CDK12 – Cyclin-dependent kinase 12 in Sus scrofa

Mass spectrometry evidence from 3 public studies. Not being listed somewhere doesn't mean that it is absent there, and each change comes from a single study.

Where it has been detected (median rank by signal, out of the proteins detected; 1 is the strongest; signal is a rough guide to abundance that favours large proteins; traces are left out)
* duodenum  rank 2200 of 3500 (1 study)
* anterior pituitary cells  rank 3700 of 6400 (1 study)
* pancreatic ductal organoids  rank 4400 of 8300 (1 study)